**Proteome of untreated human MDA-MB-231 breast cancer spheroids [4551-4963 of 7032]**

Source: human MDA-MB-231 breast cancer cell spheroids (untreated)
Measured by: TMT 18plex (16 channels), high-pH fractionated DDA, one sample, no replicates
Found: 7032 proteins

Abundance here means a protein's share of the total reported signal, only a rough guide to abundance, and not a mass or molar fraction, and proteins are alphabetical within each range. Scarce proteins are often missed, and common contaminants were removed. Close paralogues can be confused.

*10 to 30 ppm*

| gene | protein name |
| --- | --- |
| ABCC3 | ATP-binding cassette sub-family C member 3 |
| ABCD1 | ATP-binding cassette sub-family D member 1 |
| ABRAXAS1 | BRCA1-A complex subunit Abraxas 1 |
| ACOT13 | Acyl-coenzyme A thioesterase 13 |
| ACTN3 | Alpha-actinin-3 |
| AGTPBP1 | Cytosolic carboxypeptidase 1 |
| AKAP11 | A-kinase anchor protein 11 |
| ALG13 | UDP-N-acetylglucosamine transferase subunit ALG13 |
| ALG9 | Alpha-1,2-mannosyltransferase ALG9 |
| ANK1 | Ankyrin-1 |
| ANKRD52 | Serine/threonine-protein phosphatase 6 regulatory ankyrin repeat subunit C |
| ANKS1A | Ankyrin repeat and SAM domain-containing protein 1A |
| ANXA9 | Annexin A9 |
| APBB1IP | Amyloid beta A4 precursor protein-binding family B member 1-interacting protein |
| APPL2 | DCC-interacting protein 13-beta |
| ARHGAP10 | Rho GTPase-activating protein 10 |
| ARHGAP45 | Rho GTPase-activating protein 45 |
| ARIH2 | E3 ubiquitin-protein ligase ARIH2 |
| ARL2BP | ADP-ribosylation factor-like protein 2-binding protein |
| ARL8B | ADP-ribosylation factor-like protein 8B |
| ARPIN | Arpin |
| ASB6 | Ankyrin repeat and SOCS box protein 6 |
| ATE1 | Arginyl-tRNA--protein transferase 1 |
| ATP6V0A2 | V-type proton ATPase 116 kDa subunit a 2 |
| ATP8B1 | Phospholipid-transporting ATPase IC |
| ATPAF2 | ATP synthase mitochondrial F1 complex assembly factor 2 |
| ATXN3 | Ataxin-3 |
| BAG5 | BAG family molecular chaperone regulator 5 |
| BCKDK | Branched-chain alpha-ketoacid dehydrogenase kinase |
| BET1 | BET1 homolog |
| BLTP3A | Bridge-like lipid transfer protein family member 3A |
| BMPR2 | Bone morphogenetic protein receptor type-2 |
| BNIP3L | BCL2/adenovirus E1B 19 kDa protein-interacting protein 3-like |
| BRAF | Serine/threonine-protein kinase B-raf |
| BRD2 | Bromodomain-containing protein 2 |
| BRD7 | Bromodomain-containing protein 7 |
| BTN3A1 | Butyrophilin subfamily 3 member A1 |
| C1D | Nuclear nucleic acid-binding protein C1D |
| C1orf50 | Uncharacterized protein C1orf50 |
| C2orf76 | UPF0538 protein C2orf76 |
| C8orf33 | UPF0488 protein C8orf33 |
| CAMLG | Guided entry of tail-anchored proteins factor CAMLG |
| CAPN5 | Calpain-5 |
| CASC3 | Protein CASC3 |
| CASP6 | Caspase-6 |
| CBR4 | 3-oxoacyl-[acyl-carrier-protein] reductase |
| CCNA2 | Cyclin-A2 |
| CCNB2 | G2/mitotic-specific cyclin-B2 |
| CDAN1 | Codanin-1 |
| CDK13 | Cyclin-dependent kinase 13 |
| CENPU | Centromere protein U |
| CEP41 | Centrosomal protein of 41 kDa |
| CHAF1A | Chromatin assembly factor 1 subunit A |
| CHAF1B | Chromatin assembly factor 1 subunit B |
| CHCHD4 | Mitochondrial intermembrane space import and assembly protein 40 |
| CHD6 | Chromodomain-helicase-DNA-binding protein 6 |
| CHEK1 | Serine/threonine-protein kinase Chk1 |
| CHEK2 | Serine/threonine-protein kinase Chk2 |
| CHKA | Choline kinase alpha |
| CHKB | Choline/ethanolamine kinase |
| CLEC16A | Protein CLEC16A |
| CLSTN1 | Calsyntenin-1 |
| CNNM4 | Metal transporter CNNM4 |
| COL4A2 | Collagen alpha-2(IV) chain |
| COLGALT2 | Procollagen galactosyltransferase 2 |
| COMMD1 | COMM domain-containing protein 1 |
| COMMD10 | COMM domain-containing protein 10 |
| COMMD2 | COMM domain-containing protein 2 |
| COMMD3 | COMM domain-containing protein 3 |
| COPS7B | COP9 signalosome complex subunit 7b |
| COPZ1 | Coatomer subunit zeta-1 |
| COQ7 | NADPH-dependent 3-demethoxyubiquinone 3-hydroxylase, mitochondrial |
| CPNE2 | Copine-2 |
| CRADD | Death domain-containing protein CRADD |
| CRELD1 | Protein disulfide isomerase CRELD1 |
| CTNNAL1 | Alpha-catulin |
| CTSF | Cathepsin F |
| CUEDC2 | CUE domain-containing protein 2 |
| CXXC1 | CXXC-type zinc finger protein 1 |
| DAB2 | Disabled homolog 2 |
| DCLK1 | Serine/threonine-protein kinase DCLK1 |
| DDX60L | Probable ATP-dependent RNA helicase DDX60-like |
| DEGS1 | Sphingolipid delta(4)-desaturase DES1 |
| DGKZ | Diacylglycerol kinase zeta |
| DHPS | Deoxyhypusine synthase |
| DHX32 | Putative pre-mRNA-splicing factor ATP-dependent RNA helicase DHX32 |
| DHX57 | Putative ATP-dependent RNA helicase DHX57 |
| DIP2C | Disco-interacting protein 2 homolog C |
| DMXL1 | DmX-like protein 1 |
| DMXL2 | DmX-like protein 2 |
| DNAJC21 | DnaJ homolog subfamily C member 21 |
| DNTTIP1 | Deoxynucleotidyltransferase terminal-interacting protein 1 |
| DPH6 | Diphthine--ammonia ligase |
| DR1 | Protein Dr1 |
| DYNLRB1 | Dynein light chain roadblock-type 1 |
| ECD | Protein ecdysoneless homolog |
| EEF1AKMT4 | EEF1A lysine methyltransferase 4 |
| EEFSEC | Selenocysteine-specific elongation factor |
| ELL | RNA polymerase II elongation factor ELL |
| ELOVL5 | Very long chain fatty acid elongase 5 |
| ELP5 | Elongator complex protein 5 |
| EMC3 | ER membrane protein complex subunit 3 |
| EMC4 | ER membrane protein complex subunit 4 |
| EML1 | Echinoderm microtubule-associated protein-like 1 |
| ENAM | Enamelin |
| ENOSF1 | Mitochondrial enolase superfamily member 1 |
| ENSEMBL:ENSBTAP00000025008 | (Bos taurus) hypothetical protein |
| EP300 | Histone acetyltransferase p300 |
| EPB41 | Protein 4.1 |
| ERCC4 | DNA repair endonuclease XPF |
| ERCC6 | Chimeric ERCC6-PGBD3 protein |
| ERI1 | 3'-5' exoribonuclease 1 |
| ETV6 | Transcription factor ETV6 |
| EXD2 | Exonuclease 3'-5' domain-containing protein 2 |
| EXOSC9 | Exosome complex component RRP45 |
| FADS1 | Acyl-CoA (8-3)-desaturase |
| FAM210A | Protein FAM210A |
| FAM32A | Protein FAM32A |
| FAM98C | Protein FAM98C |
| FANCD2 | Fanconi anemia group D2 protein |
| FANCI | Fanconi anemia group I protein |
| FBXL12 | F-box/LRR-repeat protein 12 |
| FBXO38 | F-box only protein 38 |
| FHIT | Bis(5'-adenosyl)-triphosphatase |
| FKBP11 | Peptidyl-prolyl cis-trans isomerase FKBP11 |
| FLVCR1 | Choline/ethanolamine transporter FLVCR1 |
| FOXP4 | Forkhead box protein P4 |
| FRG1 | Protein FRG1 |
| FSD1 | Fibronectin type III and SPRY domain-containing protein 1 |
| GABARAPL1 | Gamma-aminobutyric acid receptor-associated protein-like 1 |
| GALNT11 | Polypeptide N-acetylgalactosaminyltransferase 11 |
| GAN | Gigaxonin |
| GDAP1 | Ganglioside-induced differentiation-associated protein 1 |
| GEMIN6 | Gem-associated protein 6 |
| GFM2 | Ribosome-releasing factor 2, mitochondrial |
| GGT5 | Glutathione hydrolase 5 proenzyme |
| GIGYF1 | GRB10-interacting GYF protein 1 |
| GINS2 | DNA replication complex GINS protein PSF2 |
| GJA1 | Gap junction alpha-1 protein |
| GK | Glycerol kinase |
| GLMN | Glomulin |
| GLRX5 | Glutaredoxin-related protein 5, mitochondrial |
| GNAO1 | Guanine nucleotide-binding protein G(o) subunit alpha |
| GNL3L | Guanine nucleotide-binding protein-like 3-like protein |
| GPAT4 | Glycerol-3-phosphate acyltransferase 4 |
| GPR107 | Protein GPR107 |
| GPX7 | Glutathione peroxidase 7 |
| GRHL2 | Grainyhead-like protein 2 homolog |
| GTPBP6 | Putative GTP-binding protein 6 |
| HAUS1 | HAUS augmin-like complex subunit 1 |
| HAUS3 | HAUS augmin-like complex subunit 3 |
| HAUS5 | HAUS augmin-like complex subunit 5 |
| HDHD2 | Haloacid dehalogenase-like hydrolase domain-containing protein 2 |
| HEATR3 | HEAT repeat-containing protein 3 |
| HIRA | Protein HIRA |
| HMG20B | SWI/SNF-related matrix-associated actin-dependent regulator of chromatin subfamily E member 1-related |
| HPSE | Heparanase |
| HSPB8 | Heat shock protein beta-8 |
| IFT56 | Intraflagellar transport protein 56 |
| IL18 | Interleukin-18 |
| IL1RAP | Interleukin-1 receptor accessory protein |
| IMPA2 | Inositol monophosphatase 2 |
| INPP4A | Inositol polyphosphate-4-phosphatase type I A |
| INTS10 | Integrator complex subunit 10 |
| INTS4 | Integrator complex subunit 4 |
| INTS6 | Integrator complex subunit 6 |
| IPO13 | Importin-13 |
| IPO8 | Importin-8 |
| IRAK1 | Interleukin-1 receptor-associated kinase 1 |
| IRF2BP1 | Interferon regulatory factor 2-binding protein 1 |
| IRF9 | Interferon regulatory factor 9 |
| ISY1 | Pre-mRNA-splicing factor ISY1 homolog |
| IVNS1ABP | Influenza virus NS1A-binding protein |
| KCT2 | Keratinocyte-associated transmembrane protein 2 |
| KDM5B | Lysine-specific demethylase 5B |
| KIF20B | Kinesin-like protein KIF20B |
| KMT2D | Histone-lysine N-methyltransferase 2D |
| LAD1 | Ladinin-1 |
| LDHD | Probable D-lactate dehydrogenase, mitochondrial |
| LDLRAP1 | Low density lipoprotein receptor adapter protein 1 |
| LIMK1 | LIM domain kinase 1 |
| LMBRD2 | G-protein coupled receptor-associated protein LMBRD2 |
| LPIN3 | Phosphatidate phosphatase LPIN3 |
| LRRC41 | Leucine-rich repeat-containing protein 41 |
| LYRM7 | Complex III assembly factor LYRM7 |
| MAN2C1 | Alpha-mannosidase 2C1 |
| MANBA | Beta-mannosidase |
| MAX | Protein max |
| MBNL1 | Muscleblind-like protein 1 |
| MBOAT2 | Membrane-bound glycerophospholipid O-acyltransferase 2 |
| MEAK7 | MTOR-associated protein MEAK7 |
| MED22 | Mediator of RNA polymerase II transcription subunit 22 |
| MED23 | Mediator of RNA polymerase II transcription subunit 23 |
| MED27 | Mediator of RNA polymerase II transcription subunit 27 |
| MED8 | Mediator of RNA polymerase II transcription subunit 8 |
| MEF2D | Myocyte-specific enhancer factor 2D |
| METTL15 | 12S rRNA N(4)-cytidine methyltransferase METTL15 |
| METTL2B | tRNA N(3)-cytidine methyltransferase METTL2B |
| METTL5 | rRNA N(6)-adenosine-methyltransferase METTL5 |
| MGAT4B | Alpha-1,3-mannosyl-glycoprotein 4-beta-N-acetylglucosaminyltransferase B |
| MGP | Matrix Gla protein |
| MIER1 | Mesoderm induction early response protein 1 |
| MIGA1 | Mitoguardin 1 |
| MIOS | GATOR2 complex protein MIOS |
| MIX23 | Protein MIX23 |
| MORC4 | MORC family CW-type zinc finger protein 4 |
| MORF4L2 | Mortality factor 4-like protein 2 |
| MRM1 | rRNA methyltransferase 1, mitochondrial |
| MRPL10 | Large ribosomal subunit protein uL10m |
| MRPL33 | Large ribosomal subunit protein bL33m |
| MRPL51 | Large ribosomal subunit protein mL51 |
| MRPS11 | Small ribosomal subunit protein uS11m |
| MSRB2 | Methionine-R-sulfoxide reductase B2, mitochondrial |
| MT-ND2 | NADH-ubiquinone oxidoreductase chain 2 |
| MTFP1 | Mitochondrial fission process protein 1 |
| MTHFSD | Methenyltetrahydrofolate synthase domain-containing protein |
| MUC5B | Mucin-5B |
| MUL1 | Mitochondrial ubiquitin ligase activator of NFKB 1 |
| MYL6B | Myosin light chain 6B |
| NADSYN1 | Glutamine-dependent NAD(+) synthetase |
| NAGA | Alpha-N-acetylgalactosaminidase |
| NANP | N-acylneuraminate-9-phosphatase |
| NAT1 | Arylamine N-acetyltransferase 1 |
| NCAPH2 | Condensin-2 complex subunit H2 |
| NCBP2AS2 | Protein NCBP2AS2 |
| NCOA4 | Nuclear receptor coactivator 4 |
| NDUFA2 | NADH dehydrogenase [ubiquinone] 1 alpha subcomplex subunit 2 |
| NDUFB11 | NADH dehydrogenase [ubiquinone] 1 beta subcomplex subunit 11, mitochondrial |
| NDUFB7 | NADH dehydrogenase [ubiquinone] 1 beta subcomplex subunit 7 |
| NDUFB8 | NADH dehydrogenase [ubiquinone] 1 beta subcomplex subunit 8, mitochondrial |
| NELFCD | Negative elongation factor C/D |
| NFATC2IP | NFATC2-interacting protein |
| NMT2 | Glycylpeptide N-tetradecanoyltransferase 2 |
| NSD2 | Histone-lysine N-methyltransferase NSD2 |
| NSMCE2 | E3 SUMO-protein ligase NSE2 |
| NSMCE3 | Non-structural maintenance of chromosomes element 3 homolog |
| NTMT1 | N-terminal Xaa-Pro-Lys N-methyltransferase 1 |
| NUDT1 | Oxidized purine nucleoside triphosphate hydrolase |
| NUDT16L1 | Tudor-interacting repair regulator protein |
| NUP42 | Nucleoporin NUP42 |
| OCLN | Occludin |
| OXSM | 3-oxoacyl-[acyl-carrier-protein] synthase, mitochondrial |
| P3H4 | Endoplasmic reticulum protein SC65 |
| PACSIN1 | Protein kinase C and casein kinase substrate in neurons protein 1 |
| PAIP2 | Polyadenylate-binding protein-interacting protein 2 |
| PALM | Paralemmin-1 |
| PARL | Presenilin-associated rhomboid-like protein, mitochondrial |
| PARP12 | Protein mono-ADP-ribosyltransferase PARP12 |
| PCDHB2 | Protocadherin beta-2 |
| PCF11 | Pre-mRNA cleavage complex 2 protein Pcf11 |
| PDK2 | [Pyruvate dehydrogenase (acetyl-transferring)] kinase isozyme 2, mitochondrial |
| PDLIM2 | PDZ and LIM domain protein 2 |
| PECR | Peroxisomal trans-2-enoyl-CoA reductase |
| PET100 | Protein PET100 homolog, mitochondrial |
| PEX11B | Peroxisomal membrane protein 11B |
| PFDN5 | Prefoldin subunit 5 |
| PGS1 | CDP-diacylglycerol--glycerol-3-phosphate 3-phosphatidyltransferase, mitochondrial |
| PHF23 | PHD finger protein 23 |
| PHKA1 | Phosphorylase b kinase regulatory subunit alpha, skeletal muscle isoform |
| PIK3CA | Phosphatidylinositol 4,5-bisphosphate 3-kinase catalytic subunit alpha isoform |
| PIP4P1 | Type 1 phosphatidylinositol 4,5-bisphosphate 4-phosphatase |
| PLEKHB2 | Pleckstrin homology domain-containing family B member 2 |
| PLSCR3 | Phospholipid scramblase 3 |
| PLXND1 | Plexin-D1 |
| POFUT1 | GDP-fucose protein O-fucosyltransferase 1 |
| POLA1 | DNA polymerase alpha catalytic subunit |
| POLR1F | DNA-directed RNA polymerase I subunit RPA43 |
| POLR2L | DNA-directed RNA polymerases I, II, and III subunit RPABC5 |
| POMK | Protein O-mannose kinase |
| PPP1R21 | Protein phosphatase 1 regulatory subunit 21 |
| PPP2R5C | Serine/threonine-protein phosphatase 2A 56 kDa regulatory subunit gamma isoform |
| PREX1 | Phosphatidylinositol 3,4,5-trisphosphate-dependent Rac exchanger 1 protein |
| PRKCI | Protein kinase C iota type |
| PROSER2 | Proline and serine-rich protein 2 |
| PTCD1 | Pentatricopeptide repeat-containing protein 1, mitochondrial |
| PTDSS2 | Phosphatidylserine synthase 2 |
| PTPRM | Receptor-type tyrosine-protein phosphatase mu |
| PYGO2 | Pygopus homolog 2 |
| Q6ZSR9 | Uncharacterized protein FLJ45252 |
| RAB29 | Ras-related protein Rab-7L1 |
| RAP2C | Ras-related protein Rap-2c |
| RAPGEF2 | Rap guanine nucleotide exchange factor 2 |
| RAPGEF6 | Rap guanine nucleotide exchange factor 6 |
| RASA2 | Ras GTPase-activating protein 2 |
| RASAL2 | Ras GTPase-activating protein nGAP |
| RBM19 | Probable RNA-binding protein 19 |
| RCC1L | RCC1-like G exchanging factor-like protein |
| RCOR3 | REST corepressor 3 |
| RHBDF2 | Inactive rhomboid protein 2 |
| RIOK2 | Serine/threonine-protein kinase RIO2 |
| RIPOR1 | Rho family-interacting cell polarization regulator 1 |
| RNASEH2C | Ribonuclease H2 subunit C |
| RNF169 | E3 ubiquitin-protein ligase RNF169 |
| RNGTT | mRNA-capping enzyme |
| ROR1 | Inactive tyrosine-protein kinase transmembrane receptor ROR1 |
| RPAP2 | Putative RNA polymerase II subunit B1 CTD phosphatase RPAP2 |
| RPL29 | Large ribosomal subunit protein eL29 |
| RPP38 | Ribonuclease P protein subunit p38 |
| RPUSD3 | Mitochondrial mRNA pseudouridine synthase RPUSD3 |
| RSBN1L | Lysine-specific demethylase RSBN1L |
| RSRC1 | Serine/Arginine-related protein 53 |
| RUFY3 | Protein RUFY3 |
| RUNX1 | Runt-related transcription factor 1 |
| SAMD9L | Sterile alpha motif domain-containing protein 9-like |
| SCLY | Selenocysteine lyase |
| SCRN2 | Secernin-2 |
| SDF2L1 | Stromal cell-derived factor 2-like protein 1 |
| SELENOH | Selenoprotein H |
| SEPTIN5 | Septin-5 |
| SFXN2 | Sideroflexin-2 |
| SHPK | Sedoheptulokinase |
| SIDT2 | SID1 transmembrane family member 2 |
| SIK3 | Serine/threonine-protein kinase SIK3 |
| SIL1 | Nucleotide exchange factor SIL1 |
| SLC25A15 | Mitochondrial ornithine transporter 1 |
| SLC25A16 | Solute carrier family 25 member 16 |
| SLC25A17 | Peroxisomal membrane protein PMP34 |
| SLC25A19 | Mitochondrial thiamine pyrophosphate carrier |
| SLC25A29 | Mitochondrial basic amino acids transporter |
| SLC27A3 | Long-chain fatty acid transport protein 3 |
| SLC33A1 | Acetyl-coenzyme A transporter 1 |
| SMAD1 | Mothers against decapentaplegic homolog 1 |
| SMAD2 | Mothers against decapentaplegic homolog 2 |
| SMG6 | Telomerase-binding protein EST1A |
| SMG7 | Nonsense-mediated mRNA decay factor SMG7 |
| SMYD3 | Histone-lysine N-methyltransferase SMYD3 |
| SNRPC | U1 small nuclear ribonucleoprotein C |
| SNRPE | Small nuclear ribonucleoprotein E |
| SOWAHC | Ankyrin repeat domain-containing protein SOWAHC |
| SPANXB1 | Sperm protein associated with the nucleus on the X chromosome B1 |
| SPG7 | Mitochondrial inner membrane m-AAA protease component paraplegin |
| SPINDOC | Spindlin interactor and repressor of chromatin-binding protein |
| SRA1 | Steroid receptor RNA activator 1 |
| SRBD1 | S1 RNA-binding domain-containing protein 1 |
| SSU72 | RNA polymerase II subunit A C-terminal domain phosphatase SSU72 |
| STARD3 | StAR-related lipid transfer protein 3 |
| STARD7 | StAR-related lipid transfer protein 7, mitochondrial |
| STK39 | STE20/SPS1-related proline-alanine-rich protein kinase |
| STXBP4 | Syntaxin-binding protein 4 |
| SULF2 | Extracellular sulfatase Sulf-2 |
| SULT1A1 | Sulfotransferase 1A1 |
| SUOX | Sulfite oxidase, mitochondrial |
| SYF2 | Pre-mRNA-splicing factor SYF2 |
| TAF10 | Transcription initiation factor TFIID subunit 10 |
| TAF2 | Transcription initiation factor TFIID subunit 2 |
| TBC1D1 | TBC1 domain family member 1 |
| TBC1D20 | TBC1 domain family member 20 |
| TBC1D22A | TBC1 domain family member 22A |
| TBC1D24 | TBC1 domain family member 24 |
| TCF25 | Ribosome quality control complex subunit TCF25 |
| TDP1 | Tyrosyl-DNA phosphodiesterase 1 |
| TERF2IP | Telomeric repeat-binding factor 2-interacting protein 1 |
| TEX30 | Testis-expressed protein 30 |
| TGFB1 | Transforming growth factor beta-1 proprotein |
| TGFBR2 | TGF-beta receptor type-2 |
| TIMM9 | Mitochondrial import inner membrane translocase subunit Tim9 |
| TMBIM1 | Protein lifeguard 3 |
| TMED3 | Transmembrane emp24 domain-containing protein 3 |
| TMEM101 | Transmembrane protein 101 |
| TMEM141 | Transmembrane protein 141 |
| TMEM160 | Transmembrane protein 160 |
| TMEM201 | Transmembrane protein 201 |
| TMEM68 | DGAT1/2-independent enzyme synthesizing storage lipids |
| TNC | Tenascin |
| TNFRSF10A | Tumor necrosis factor receptor superfamily member 10A |
| TOMM5 | Mitochondrial import receptor subunit TOM5 homolog |
| TP53BP2 | Apoptosis-stimulating of p53 protein 2 |
| TP53I11 | Tumor protein p53-inducible protein 11 |
| TPRG1L | Tumor protein p63-regulated gene 1-like protein |
| TRAPPC1 | Trafficking protein particle complex subunit 1 |
| TRIM67 | Tripartite motif-containing protein 67 |
| TRIQK | Triple QxxK/R motif-containing protein |
| TRPT1 | tRNA 2'-phosphotransferase 1 |
| TRPV5 | Transient receptor potential cation channel subfamily V member 5 |
| TSPYL1 | Testis-specific Y-encoded-like protein 1 |
| TSR3 | 18S rRNA aminocarboxypropyltransferase |
| TSSC4 | U5 small nuclear ribonucleoprotein TSSC4 |
| TTC17 | Tetratricopeptide repeat protein 17 |
| TTC27 | Tetratricopeptide repeat protein 27 |
| TTF2 | Transcription termination factor 2 |
| TTL | Tubulin--tyrosine ligase |
| TTYH3 | Protein tweety homolog 3 |
| TUBA8 | Tubulin alpha-8 chain |
| UBAC2 | Ubiquitin-associated domain-containing protein 2 |
| UBE2G1 | Ubiquitin-conjugating enzyme E2 G1 |
| UEVLD | Ubiquitin-conjugating enzyme E2 variant 3 |
| UGCG | Ceramide glucosyltransferase |
| URM1 | Ubiquitin-related modifier 1 |
| USP25 | Ubiquitin carboxyl-terminal hydrolase 25 |
| USP48 | Ubiquitin carboxyl-terminal hydrolase 48 |
| VKORC1L1 | Vitamin K epoxide reductase complex subunit 1-like protein 1 |
| VMA12 | Vacuolar ATPase assembly protein VMA12 |
| VPS72 | Vacuolar protein sorting-associated protein 72 homolog |
| WDR37 | WD repeat-containing protein 37 |
| WDR7 | WD repeat-containing protein 7 |
| WIPI2 | WD repeat domain phosphoinositide-interacting protein 2 |
| XIAP | E3 ubiquitin-protein ligase XIAP |
| XPR1 | Solute carrier family 53 member 1 |
| YIPF1 | Protein YIPF1 |
| ZBTB14 | Zinc finger and BTB domain-containing protein 14 |
| ZC3H7B | Zinc finger CCCH domain-containing protein 7B |
| ZCRB1 | Zinc finger CCHC-type and RNA-binding motif-containing protein 1 |
| ZFYVE26 | Zinc finger FYVE domain-containing protein 26 |
| ZKSCAN1 | Zinc finger protein with KRAB and SCAN domains 1 |
| ZNF148 | Zinc finger protein 148 |
| ZNF208 | Zinc finger protein 208 |
| ZNF316 | Zinc finger protein 316 |
| ZNF318 | Zinc finger protein 318 |
| ZNF330 | Zinc finger protein 330 |
| ZNF512 | Zinc finger protein 512 |
| ZNF574 | Zinc finger protein 574 |
| ZNHIT2 | Zinc finger HIT domain-containing protein 2 |
| ZSCAN18 | Zinc finger and SCAN domain-containing protein 18 |